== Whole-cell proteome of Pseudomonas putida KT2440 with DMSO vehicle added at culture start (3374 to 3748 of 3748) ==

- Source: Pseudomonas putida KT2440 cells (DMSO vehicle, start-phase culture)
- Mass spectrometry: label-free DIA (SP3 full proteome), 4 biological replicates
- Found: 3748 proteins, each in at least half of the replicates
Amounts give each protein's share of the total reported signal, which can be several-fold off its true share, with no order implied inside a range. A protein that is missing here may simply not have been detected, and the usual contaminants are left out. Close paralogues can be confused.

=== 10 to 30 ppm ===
- argC2 N-acetyl-gamma-glutamyl-phosphate reductase 2
- ddl D-alanine--D-alanine ligase
- fdhE Protein FdhE homolog
- garK Glycerate kinase
- mrpG Multicomponent potassium-proton antiporter, subunit G
- murJ Probable lipid II flippase MurJ
- nfeD Membrane bound peptidase, nefD
- paaH 3-hydroxyadipyl-CoA dehydrogenase
- peaE Phenylacetaldehyde dehydrogenase
- PP_0092 Lipoprotein
- PP_0393 2-amino-4-hydroxy-6-hydroxymethyldihydropteridine pyrophosphokinase
- PP_0876 Transcriptional regulator, AraC family
- PP_0969 Transcriptional regulator, GntR family
- PP_1163 Oxidoreductase, FAD-binding
- PP_1615 Transcriptional regulator, LysR family
- PP_1715 DUF1232 domain-containing protein
- PP_1925 Monooxygenase
- PP_2194 Transcriptional regulator, LysR family
- PP_2250 Transcriptional regulator, LysR family
- PP_2402 histidine kinase
- PP_2564 Quercetin 2,3-dioxygenase
- PP_2566 RING-type E3 ubiquitin transferase
- PP_2704 Peptidase, M20/M25/M40 family
- PP_3175 Dioxygenase, ferredoxin reductase component
- PP_3267 Clp protease
- PP_3453 histidine kinase
- PP_3560 Transcriptional regulator, LysR family
- PP_3665 AraC family transcriptional regulator
- PP_3795 Uncharacterized protein
- PP_3976 Hydrolase, isochorismatase family
- PP_3994 tRNA 5-methylaminomethyl-2-thiouridine synthase (TusC-like)
- PP_4333 CheW domain protein
- PP_4525 Transcriptional regulator, LysR family
- PP_4529 3-oxoacyl-ACP synthase
- PP_4585 RNA methyltransferase, TrmH family
- PP_4979 Periplasmic binding protein
- PP_5122 Oxidoreductase, GMC family
- PP_5151 SdiA-regulated domain-containing protein
- PP_5538 ABC transporter, substrate-binding protein
- PP_5595 Uncharacterized protein
- PP_5622 DUF4194 domain-containing protein
- pvdP Pyoverdine biosynthesis related protein
- ribAB-II 3,4-dihydroxy-2-butanone 4-phosphate synthase
- tdcG-I L-serine dehydratase

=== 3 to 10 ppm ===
- alkB Alpha-ketoglutarate-and Fe(II)-dependent dioxygenase
- aroQ2 3-dehydroquinate dehydratase 2
- arsR1 Arsenic resistance transcriptional regulator ArsR1
- benR BenABC operon transcriptional activator
- caiX Carnitine uptake ABC transporter, periplasmic component
- ccmA Cytochrome c biogenesis ATP-binding export protein CcmA
- cdhR HTH-type transcriptional regulator CdhR
- cidR Transcriptional regulator, LysR family
- cobG Precorrin-3B synthase
- cobP Bifunctional adenosylcobalamin biosynthesis protein
- creA Creatinase
- dauA Catabolic D-arginine dehydrogenase, FAD-dependent
- dctA-III C4-dicarboxylate transport protein
- dctP TRAP dicarboxylate transporter, DctP subunit
- dgcB Dimethylglycine dehydrogenase subunit
- dtd D-aminoacyl-tRNA deacylase
- dusB tRNA-dihydrouridine synthase B
- fecA Outer membrane ferric citrate porin
- fleS histidine kinase
- flgC Flagellar basal-body rod protein FlgC
- flgJ Peptidoglycan hydrolase FlgJ
- fliT Flagellar protein
- fnrC Transcriptional regulator with 4Fe-4S cluster Crp/Fnr family
- folE2 GTP cyclohydrolase FolE2
- fsr-I Fosmidomycin efflux system
- gabD-II Succinate-semialdehyde dehydrogenase (NADP+)
- galA Gallate dioxygenase
- GbpR Galactose-binding protein regulator
- glcF Glycolate oxidase iron-sulfur subunit
- gnl Gluconolactonase
- gudP Glucarate transporter
- hemO Heme oxygenase
- kefB-III Glutathione-regulated potassium/H+ antiporter
- lysA-I Diaminopimelate decarboxylase
- mcoA Mn(II) copper oxidase A
- moaA GTP 3',8-cyclase
- mrdA-I Peptidoglycan D,D-transpeptidase MrdA
- msrB Peptide methionine sulfoxide reductase MsrB
- nhaA2 Na(+)/H(+) antiporter NhaA 2
- ocd Ornithine cyclodeaminase 1
- oprP Porin P
- paaF Enoyl-CoA hydratase-isomerase
- paaI Hydroxyphenylacetyl-CoA thioesterase
- paaY Detoxifying thioesterase of the phenylacetate degradation pathway
- paoB Promiscuous aromatic aldehyde dehydrogenase, FAD-binding subunit
- pbpC peptidoglycan glycosyltransferase
- peaB Quinohemoprotein amine dehydrogenase modification protein
- phaK Phenylacetic acid-specific porin
- pilQ Type 4 pili biogenesis protein
- pobR Transcriptional regulator
- PP_0049 Glycosaminoglycan attachment site
- PP_0069 Rossmann fold nucleotide-binding protein
- PP_0075 Choline sulfate transporter
- PP_0105 Cytochrome c oxidase assembly protein CtaG
- PP_0107 SURF1-like protein
- PP_0125 Cytochrome c-type protein
- PP_0153 DUF1127 domain-containing protein
- PP_0221 Methionine ABC transporter periplasmic-binding lipoprotein (MetQ-like protein)
- PP_0224 Monooxygenase, DszC family
- PP_0291 DUF2164 domain-containing protein
- PP_0300 Metallopeptidase
- PP_0301 Betainyl-CoA thiolase
- PP_0312 Electron transfer flavoprotein, alpha subunit
- PP_0313 Electron transfer flavoprotein beta subunit
- PP_0319 Cell division protein ZapA
- PP_0350 Outer membrane ferrichrome-iron receptor
- PP_0367 Pyrroloquinoline quinone biosynthesis protein PqqE
- PP_0384 Transcriptional regulator, AsnC family
- PP_0524 Periplasmic cobalamin-binding protein HutB
- PP_0556 Acetoin catabolism protein
- PP_0575 Prepilin type IV endopeptidase peptidase domain-containing protein
- PP_0617 Branched-chain amino acid ABC transporter, permease protein
- PP_0621 MYND finger
- PP_0636 Cold shock DNA-binding domain protein
- PP_0641 Helix-turn-helix domain-containing protein
- PP_0664 Homoserine dehydrogenase
- PP_0669 Outer membrane ferric siderophore receptor
- PP_0673 Transcriptional regulator
- PP_0677 Lipoprotein
- PP_0709 Transporter, NCS1 nucleoside transporter family
- PP_0710 SnoaL-like domain-containing protein
- PP_0715 Outer membrane efflux protein
- PP_0726 Transferase
- PP_0788 Thymidine phosphorylase
- PP_0828 Effector protein
- PP_0863 Sel1 repeat family protein
- PP_0867 FecA-like outer membrane receptor
- PP_0875 FAD dependent oxidoreductase domain-containing protein
- PP_0910 Cytochrome c domain-containing protein
- PP_0922 ACP phosphodiesterase
- PP_0984 RDD domain-containing protein
- PP_1061 ATP-dependent DNA helicase lhr
- PP_1102 Calcineurin-like phosphoesterase domain-containing protein
- PP_1103 ATP-dependent helicase Lhr-Core
- PP_1105 DNA ligase (ATP)
- PP_1116 Site-specific recombinase, resolvase family
- PP_1130 30S ribosomal protein S3
- PP_1153 Lipoprotein
- PP_1227 Membrane protein
- PP_1249 DUF4223 domain-containing protein
- PP_1307 AsnC family transcriptional regulator
- PP_1528 Fe-S metabolism associated domain-containing protein
- PP_1532 Phage integrase
- PP_1539 DUF551 domain-containing protein
- PP_1579 Tip attachment protein J domain-containing protein
- PP_1707 D-isomer specific 2-hydroxyacid dehydrogenase family protein
- PP_1789 Hydrolase, haloacid dehalogenase-like family
- PP_1840 Regulator of ribonuclease activity B domain-containing protein
- PP_1855 Uncharacterized protein
- PP_1886 Imidazoleglycerol-phosphate synthase
- PP_1887 YD repeat-containing protein
- PP_1921 Restriction endonuclease type IV Mrr domain-containing protein
- PP_1940 Methyl-accepting chemotaxis transducer
- PP_1949 Oxidoreductase, GMC family
- PP_1950 Cytochrome P450
- PP_2014 Rhomboid family intramembrane serine protease
- PP_2048 Acyl-CoA dehydrogenase
- PP_2049 Alcohol dehydrogenase, iron-containing
- PP_2073 Acetyltransferase, GNAT family
- PP_2118 Multifunctional fatty acid oxidation complex subunit alpha
- PP_2197 Lipoprotein
- PP_2212 RING-type E3 ubiquitin transferase
- PP_2234 Transcriptional regulator, AraC family
- PP_2236 Hydrolase of the alpha/beta superfamily
- PP_2275 Uncharacterized protein
- PP_2365 Transcriptional regulator, AraC family
- PP_2372 Periplasmic sugar-binding protein
- PP_2379 Cytochrome oxidase biogenesis protein
- PP_2386 Sel1 repeat family protein
- PP_2389 YqcI/YcgG family protein
- PP_2414 Lipoprotein
- PP_2419 Heparan-alpha-glucosaminide N-acetyltransferase catalytic domain-containing protein
- PP_2425 Transcriptional regulator, AraC family
- PP_2574 Transcriptional regulator, LysR family
- PP_2580 DUF2986 domain-containing protein
- PP_2582 Heme oxygenase
- PP_2597 TetR family transcriptional regulator
- PP_2604 Major facilitator family transporter
- PP_2653 Transcriptional regulator, Cro/CI family
- PP_2666 Rhodanese domain-containing protein
- PP_2669 Outer membrane protein
- PP_2678 Hydrolase
- PP_2695 Transcriptional regulator, LysR family
- PP_2701 Transcriptional regulator, LysR family
- PP_2706 Uncharacterized protein
- PP_2727 C-factor
- PP_2729 Chalcone isomerase domain-containing protein
- PP_2732 Cryptochrome/photolyase family protein
- PP_2735 DUF1365 domain-containing protein
- PP_2753 Branched-chain amino acid ABC transporter, ATP-binding protein
- PP_2772 Monooxygenase
- PP_2775 Glycine betaine/L-proline ABC transporter, periplasmic component
- PP_2776 Homocysteine S-methyltransferase family protein
- PP_2807 Phytanoyl-CoA dioxygenase
- PP_2836 2-keto-3-deoxyxylonate dehydratase
- PP_2838 Fanconi-associated nuclease
- PP_2851 Thioredoxin
- PP_2855 Peptidase C39 domain-containing protein
- PP_2869 Oxidoreductase, FMN-binding
- PP_2871 Class II aldolase/adducin domain protein
- PP_2880 Transcriptional regulator, TetR family
- PP_2888 ECF sigma factor PrtI
- PP_2919 Transcriptional regulator, LysR family
- PP_2931 YheO domain-containing protein
- PP_2983 DUF6036 domain-containing protein
- PP_2990 Transcriptional regulator, MerR family
- PP_2991 Acetoacetate decarboxylase (ADC)
- PP_2992 DJ-1/PfpI domain-containing protein
- PP_3010 Lipoprotein
- PP_3078 ABC transporter, periplasmic binding protein
- PP_3096 Type VI secretion system baseplate subunit TssG
- PP_3137 Glycosyl transferase, group 2 family protein
- PP_3169 Hydrolase
- PP_3207 Cyclase
- PP_3214 Nucleoside-binding outer membrane protein
- PP_3224 Class II aldolase/adducin domain protein
- PP_3229 Periplasmic aliphatic sulfonate-binding protein
- PP_3240 Uncharacterized protein
- PP_3266 DUF72 domain-containing protein
- PP_3313 Heat shock protein
- PP_3350 Alginate export domain-containing protein
- PP_3354 Acyl-CoA dehydrogenase, ferrulic acid biotransformation protein
- PP_3369 Transcriptional regulator, LysR family
- PP_3388 Toxin VasX N-terminal region domain-containing protein
- PP_3389 DUF6708 domain-containing protein
- PP_3393 CAIB/BAIF family protein
- PP_3395 Transcriptional regulator, LysR family
- PP_3397 Tandem-95 repeat protein
- PP_3439 Transcriptional regulator, AraC family
- PP_3467 Sigma-54 dependent transcriptional regulator
- PP_3488 Sco1/SenC family protein
- PP_3503 Sigma-54 dependent transcriptional regulator
- PP_3525 FAD/FMN-containing dehydrogenase
- PP_3531 START domain-containing protein
- PP_3561 Transporter
- PP_3564 Transcriptional regulator, AraC family
- PP_3575 Outer membrane ferric siderophore receptor
- PP_3580 DUF1652 domain-containing protein
- PP_3581 Histidine kinase
- PP_3656 Aromatic compound-specific porin
- PP_3697 Uncharacterized protein
- PP_3698 DUF3375 domain-containing protein
- PP_3718 Aminotransferase
- PP_3719 Putrescine-binding periplasmic protein
- PP_3724 Acyl-CoA synthetase
- PP_3725 Acyl-CoA dehydrogenase
- PP_3731 Transcriptional regulator, TetR family
- PP_3732 Enoyl-CoA hydratase/isomerase family protein
- PP_3733 ABC transporter lipoprotein
- PP_3734 ABC transporter, permease protein
- PP_3735 ABC transporter ATP-binding protein
- PP_3759 Methylesterase, CheB-like
- PP_3797 Peptidase
- PP_3804 Metal ABC transporter substrate-binding protein
- PP_3831 DNA topoisomerase
- PP_3844 D-aminopeptidase
- PP_3847 Transcriptional regulator, LuxR family
- PP_3900 Hexulose-6-phosphate isomerase
- PP_3932 Diguanylate cyclase
- PP_3950 Methyl-accepting chemotaxis transducer
- PP_3967 MutT/nudix family protein
- PP_3975 RidA family protein
- PP_4108 2-aminoadipate transaminase
- PP_4109 Uncharacterized protein
- PP_4114 ATP-binding protein
- PP_4165 AB hydrolase-1 domain-containing protein
- PP_4233 Oxidoreductase, small subunit
- PP_4330 Toxin-related protein
- PP_4406 Uncharacterized protein
- PP_4425 Amino-acid ABC transporter ATP-binding protein y4tH
- PP_4494 LysR-type transcriptional activator protein
- PP_4524 Sodium-solute symporter
- PP_4531 Secreted protein
- PP_4547 Glutamine synthetase
- PP_4560 Ribonuclease BN
- PP_4567 DUF4265 domain-containing protein
- PP_4596 Oxidoreductase
- PP_4605 Transcriptional regulator, AraC family
- PP_4606 Outer membrane ferric siderophore receptor
- PP_4607 Transmembrane sensor
- PP_4631 Antibiotic biosynthesis monooxygenase
- PP_4664 Transcriptional regulator, LysR family
- PP_4759 Transcriptional regulator, GntR family
- PP_4852 Transcriptional regulator, AraC family
- PP_4886 Hcp1 family type VI secretion system effector
- PP_4973 EamA domain-containing protein
- PP_5021 Methyl-accepting chemotaxis transducer
- PP_5096 Factor involved in shape determination
- PP_5121 Twin-arginine translocation pathway signal protein
- PP_5138 Transcriptional regulator LysR family
- PP_5158 Uncharacterized protein
- PP_5195 Iron ABC transporter, permease protein
- PP_5219 Fatty acid hydroxylase domain-containing protein
- PP_5236 DUF4034 domain-containing protein
- PP_5261 Transcriptional regulator, LysR family
- PP_5348 Transcriptional regulator, LysR family
- PP_5360 DUF1826 domain-containing protein
- PP_5370 Oxidoreductase-related protein
- PP_5399 Uncharacterized protein
- PP_5403 Small CPxCG-related zinc finger protein
- PP_5463 Uncharacterized protein
- PP_5482 Uncharacterized protein
- PP_5485 N-acetyltransferase, GNAT domain
- PP_5539 Porin domain-containing protein
- PP_5561 Type VI secretion system-associated protein TagF
- PP_5562 Uncharacterized protein
- PP_5590 DUF1329 domain-containing protein
- PP_5593 Stress-induced protein
- PP_5604 Subtilisin-like serine protease
- PP_5606 Cytochrome D1
- PP_5639 YceK/YidQ family lipoprotein
- PP_5702 PilZ domain-containing protein
- prr Gamma-aminobutyraldehyde dehydrogenase
- puuA-II Glutamate-putrescine ligase
- pvdD Non-ribosomal peptide synthetase
- pvdL Non-ribosomal peptide synthase (Subunit of ferribactin synthase)
- pvdR Pyoverdine export membrane fusion protein PvdR
- qor-II Quinone oxidoreductase
- recJ Single-stranded-DNA-specific exonuclease RecJ
- recX Regulatory protein RecX
- scpA Segregation and condensation protein A
- sfnA Acyl-CoA dehydrogenase/oxidase family protein
- soxR Redox-sensitive transcriptional activator SoxR
- ssuA Aliphatic sulfonate ABC transporter-periplasmic binding protein / transport of isethionate
- tauD Alpha-ketoglutarate-dependent taurine dioxygenase
- trkH-I Trk system potassium uptake protein
- trpI HTH-type transcriptional regulator TrpI
- tusA Sulfur carrier protein TusA
- xdhC Xanthine dehydrogenase accessory factor
- yacG DNA gyrase inhibitor YacG
- yajD Endonuclease
- ybhP-I Endonuclease/exonuclease/phosphatase domain-containing protein
- yeaD Putative glucose-6-phosphate 1-epimerase
- yfdC Inner membrane protein
- yjcH DUF485 domain-containing protein
- ynfL DNA-binding transcriptional regulator

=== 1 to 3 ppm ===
- ctpH Methyl-accepting chemotaxis protein CtpH
- exaE Transcriptional activator protein ExaE
- ftsB Cell division protein FtsB
- mraY Phospho-N-acetylmuramoyl-pentapeptide-transferase
- opdB Proline-specific outer membrane porin D
- pfeS-I histidine kinase
- potF-III Putrescine-binding periplasmic protein
- PP_1007 Transmembrane sensor
- PP_1670 Lipoprotein
- PP_1883 Uncharacterized protein
- PP_1937 Helicase
- PP_2047 3-hydroxyacyl-CoA dehydrogenase family protein
- PP_2170 chorismate mutase
- PP_2199 Cell division protein ZapE
- PP_2565 DNA 3'-5' helicase
- PP_2673 Pentapeptide repeat family protein
- PP_2677 Quinoprotein dehydrogenase-associated SoxYZ-like carrier
- PP_2691 Uncharacterized protein
- PP_2731 Metal ABC transporter ATPase
- PP_2765 Sulfonate monooxygenase MsuD
- PP_2841 Site-specific recombinase, phage integrase family
- PP_3307 Termination factor Rho
- PP_3478 Secretion protein
- PP_3729 Periplasmic amino acid-binding protein-related protein
- PP_3963 Stress-induced protein
- PP_3964 Transposase
- PP_4610 Peptidase
- PP_4634 Hydrolase, alpha/beta fold family
- PP_5359 CobW/P47K family protein
- PP_5373 Rieske 2Fe-2S family protein
- spuG Spermidine/putrescine ABC transporter-inner membrane subunit
- ybdR Oxidoreductase, Zn-dependent and NAD(P)-binding
- ygdQ Transport protein

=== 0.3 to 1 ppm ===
- PP_0330 DUF2780 domain-containing protein
- PP_2079 Uncharacterized protein